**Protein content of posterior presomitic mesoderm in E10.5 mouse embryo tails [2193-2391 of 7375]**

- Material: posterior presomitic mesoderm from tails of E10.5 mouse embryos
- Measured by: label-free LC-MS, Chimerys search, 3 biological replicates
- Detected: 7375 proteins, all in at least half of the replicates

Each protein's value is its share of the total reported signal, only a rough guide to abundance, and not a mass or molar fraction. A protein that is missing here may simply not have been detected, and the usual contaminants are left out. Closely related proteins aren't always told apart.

Symbol,Name,Abundance (ppm)
Hibadh,"3-hydroxyisobutyrate dehydrogenase, mitochondrial",44
Asph,Aspartyl/asparaginyl beta-hydroxylase,44
Mrpl9,Mitochondrial ribosomal protein L9,44
Ctcf,Transcriptional repressor CTCF,44
Gna11,"Guanine nucleotide binding protein, alpha 11",44
Ppil2,RING-type E3 ubiquitin-protein ligase PPIL2,44
Timm8a1,Mitochondrial import inner membrane translocase subunit Tim8 A,44
Zc3h18,"RIKEN cDNA 5830416A07, isoform CRA_c",44
Nmd3,60S ribosomal export protein NMD3,44
Sec11a,Signal peptidase complex catalytic subunit SEC11,44
Ociad1,OCIA domain-containing protein 1,44
Zmym5,Zinc finger MYM-type protein 5,44
Jpt1,Jupiter microtubule associated homolog 1,44
Nelfa,Putative uncharacterized protein,44
Pacs1,Phosphofurin acidic cluster sorting protein 1,44
Znf462,Zinc finger protein 462,44
Cbfb,Core-binding factor subunit beta,44
Dnaaf5,Dynein axonemal assembly factor 5,44
Mrps5,Small ribosomal subunit protein uS5m,44
Fgg,Fibrinogen gamma chain,44
Cux1,Homeobox protein cut-like 1,44
Sod2,Superoxide dismutase,43
Plcb3,"1-phosphatidylinositol 4,5-bisphosphate phosphodiesterase beta-3",43
Ube2c,Ubiquitin-conjugating enzyme E2 C,43
H2bc26,Histone H2B type 3-B,43
Anapc2,MKIAA1406 protein,43
Nsa2,Ribosome biogenesis protein NSA2 homolog,43
Sms,Spermine synthase,43
Kng1,Kininogen-1,43
Camk2g,Putative uncharacterized protein,43
Creld2,Protein disulfide isomerase Creld2,43
Cbl,E3 ubiquitin-protein ligase CBL,43
Gcc2,GRIP and coiled-coil domain-containing protein 2,43
Ptrh2,"Peptidyl-tRNA hydrolase 2, mitochondrial",43
Pop1,"Processing of 1, ribonuclease P/MRP family, (S. cerevisiae)",43
Plod3,Multifunctional procollagen lysine hydroxylase and glycosyltransferase LH3,43
Polr2i,DNA-directed RNA polymerase II subunit RPB9,43
Pcnt,Pericentrin,43
Ergic1,MKIAA1181 protein,43
Ddx47,DEAD (Asp-Glu-Ala-Asp) box polypeptide 47,43
Cdc40,Pre-mRNA-processing factor 17,43
Usp39,Ubiquitin carboxyl-terminal hydrolase 39,43
Snrpc,U1 small nuclear ribonucleoprotein C,43
Parva,Alpha-parvin,43
Saal1,Protein SAAL1,43
Srp9,Signal recognition particle 9 kDa protein,43
Sacs,Sacsin,43
Map2k4,Putative uncharacterized protein,43
Ero1a,ERO1-like protein alpha,43
Pcyox1,Putative uncharacterized protein,43
Cdkn2aip,CDKN2A-interacting protein,43
Dcaf1,DDB1- and CUL4-associated factor 1,43
Golga2,Golgin subfamily A member 2,43
Hirip3,HIRA-interacting protein 3,42
Nme7,Nucleoside diphosphate kinase homolog 7,42
Ctc1,CST complex subunit CTC1,42
Arhgef1,Rho guanine nucleotide exchange factor 1,42
Abcf3,ATP-binding cassette sub-family F member 3,42
Gabpa,GA-binding protein alpha chain,42
Dock11,Dedicator of cytokinesis protein 11,42
Dpysl4,Dihydropyrimidinase-related protein 4,42
Slirp,"RIKEN cDNA 1810035L17, isoform CRA_a",42
Rprd2,Regulation of nuclear pre-mRNA domain-containing protein 2,42
Anln,Anillin,42
Cep55,Centrosomal protein of 55 kDa,42
Rab3gap1,Putative uncharacterized protein,42
Tubgcp3,Gamma-tubulin complex component 3,42
Letm1,Mitochondrial proton/calcium exchanger protein,42
Cnot2,Uncharacterized protein,42
Fga,Fibrinogen alpha chain,42
Creb1,CAMP response element binding protein,42
Herc4,Probable E3 ubiquitin-protein ligase HERC4,42
Mrpl15,Large ribosomal subunit protein uL15m,42
Prpf38a,Pre-mRNA-splicing factor 38A,42
Ppp1r13b,Apoptosis-stimulating of p53 protein 1,42
Cth,Cystathionine gamma-lyase,42
Tsc1,Hamartin,42
Trip6,Thyroid receptor-interacting protein 6,42
Bag3,BCL2-associated athanogene 3,42
Lsm3,U6 snRNA-associated Sm-like protein LSm3,42
Acp1,"Acid phosphatase 1, soluble",42
Reps1,RalBP1-associated Eps domain-containing protein 1,42
Ubr2,E3 ubiquitin-protein ligase UBR2,42
Nelfb,Negative elongation factor B,42
Arid1b,AT-rich interactive domain-containing protein 1B,42
Gtf2f1,General transcription factor IIF subunit 1,42
Vcpip1,MKIAA1850 protein,42
Ap3m1,AP-3 complex subunit mu-1,42
Denr,Density-regulated protein,42
Rsrc2,Arginine/serine-rich coiled-coil protein 2,41
Bcam,Bcam protein,41
Sdad1,Protein SDA1 homolog,41
Actr10,Actin-related protein 10,41
Abi1,Abl interactor 1,41
Nosip,Nitric oxide synthase-interacting protein,41
Nup58,Nucleoporin p58/p45,41
Jup,Junction plakoglobin,41
Ints5,Integrator complex subunit 5,41
Ndc80,Kinetochore protein NDC80 homolog,41
Uqcr10,Putative uncharacterized protein,41
Exosc1,Exosome complex component CSL4,41
Vac14,Protein VAC14 homolog,41
Sfswap,"Splicing factor, suppressor of white-apricot homolog",41
Rpa3,Replication protein A 14 kDa subunit,41
Znf423,Zinc finger protein 423,41
Kif22,Kinesin-like protein KIF22,41
Eefsec,Selenocysteine-specific elongation factor,41
Mlh1,DNA mismatch repair protein Mlh1,41
Psmf1,Uncharacterized protein,41
Dad1,Dolichyl-diphosphooligosaccharide--protein glycosyltransferase subunit DAD1,41
Pclaf,PCNA-associated factor,41
Emc1,C230096C10Rik protein,41
Ehd4,EH-domain containing 4,41
Pygl,"Alpha-1,4 glucan phosphorylase",41
Shc1,SHC-transforming protein 1,41
Pdcd10,Programmed cell death protein 10,41
Akap12,A kinase (PRKA) anchor protein (Gravin) 12,41
Nsd1,Histone-lysine N-methyltransferase,41
Wdr48,WD repeat-containing protein 48,41
Gipc1,PDZ domain-containing protein GIPC1,41
Ptprf,Receptor-type tyrosine-protein phosphatase F,41
Mark3,MAP/microtubule affinity-regulating kinase 3,40
Cdk9,Cyclin-dependent kinase 9,40
Pold3,DNA polymerase delta subunit 3,40
Atp5mk,"ATP synthase F(0) complex subunit k, mitochondrial",40
Ahsa2,Activator of 90 kDa heat shock protein ATPase homolog 2,40
Atox1,Copper transport protein ATOX1,40
Sall3,Sal-like protein 3,40
Hexim1,Protein HEXIM1,40
Poglut1,Protein O-glucosyltransferase 1,40
Capns1,Calpain small subunit 1,40
Mapre2,Microtubule-associated protein RP/EB family member 2,40
Surf4,Surfeit locus protein 4,40
Rbp4,Retinol-binding protein 4,40
Smad4,Mothers against decapentaplegic homolog 4,40
Trip10,Cdc42-interacting protein 4,40
Msto1,Protein misato homolog 1,40
Maged1,Putative uncharacterized protein,40
Rbbp9,Retinoblastoma binding protein 9,40
Lamp1,"Lysosomal membrane glycoprotein 1, isoform CRA_a",40
Pfdn4,Prefoldin subunit 4,40
Zc3hc1,Zinc finger C3HC-type protein 1,40
Spout1,28S rRNA (uridine-N(3))-methyltransferase,40
Adpgk,ADP-dependent glucokinase,40
Frg1,Protein FRG1,40
Ptcd3,Small ribosomal subunit protein mS39,40
Gnl1,Guanine nucleotide-binding protein-like 1,40
Spta1,"Spectrin alpha chain, erythrocytic 1",40
Tomm22,Mitochondrial import receptor subunit TOM22 homolog,40
Thoc6,THO complex subunit 6 homolog,40
Osbpl9,Oxysterol-binding protein,40
Crlf3,Cytokine receptor-like factor 3,40
Nit1,Deaminated glutathione amidase,40
Kif23,Kinesin-like protein KIF23,40
Trim24,Transcription intermediary factor 1-alpha,40
Clpp,"ATP-dependent Clp protease proteolytic subunit, mitochondrial",39
Mre11a,"Meiotic recombination 11 homolog A (S. cerevisiae), isoform CRA_c",39
Map3k4,Mitogen-activated protein kinase kinase kinase 4,39
Ccdc50,Coiled-coil domain containing 50,39
Pum2,Pumilio homolog 2,39
Pus3,tRNA pseudouridine(38/39) synthase,39
Tarbp2,RISC-loading complex subunit TARBP2,39
Sptbn2,Spectrin beta chain,39
Utp3,Something about silencing protein 10,39
Riox1,Ribosomal oxygenase 1,39
Dhx37,DEAH (Asp-Glu-Ala-His) box polypeptide 37,39
Acsl3,Fatty acid CoA ligase Acsl3,39
Bcat2,Branched-chain-amino-acid aminotransferase,39
Ripk3,Receptor-interacting serine/threonine-protein kinase 3,39
Exosc5,Exosome complex component RRP46,39
Pdlim7,PDZ and LIM domain protein 7,39
Hbb-bh0,Hemoglobin subunit beta-H0,39
Copz1,"Coatomer protein complex, subunit zeta 1, isoform CRA_c",39
Maea,E3 ubiquitin-protein transferase MAEA,39
Tcf12,Transcription factor 12,39
Pola2,DNA polymerase alpha subunit B,39
Smap1,Stromal membrane-associated protein 1,39
Tubb3,Tubulin beta-3 chain,39
Vps13c,Intermembrane lipid transfer protein VPS13C,39
Lsg1,Large subunit GTPase 1 homolog,39
Eif2b1,"Eukaryotic translation initiation factor 2B, subunit 1 (Alpha)",39
Sdc1,Syndecan,39
Cisd2,CDGSH iron-sulfur domain-containing protein 2,39
Mrps27,Small ribosomal subunit protein mS27,39
Gnpda1,Glucosamine-6-phosphate deaminase 1,39
Gng5,Guanine nucleotide-binding protein G(I)/G(S)/G(O) subunit gamma-5,39
Fbxo30,F-box only protein 30,39
Prkci,Protein kinase C,39
Psme3ip1,PSME3-interacting protein,39
Tmem214,Transmembrane protein 214,39
Cnot3,CCR4-NOT transcription complex subunit 3,39
Bpnt2,"Golgi-resident adenosine 3',5'-bisphosphate 3'-phosphatase",39
Fth1,Ferritin heavy chain,38
Tbc1d13,TBC1 domain family member 13,38
Utp4,U3 small nucleolar RNA-associated protein 4 homolog,38
Nt5c2,Cytosolic purine 5'-nucleotidase,38
Trmt1l,"RIKEN cDNA 1190005F20, isoform CRA_a",38
Arhgap10,Rho GTPase-activating protein 10,38
Rbmx,"RNA-binding motif protein, X chromosome",38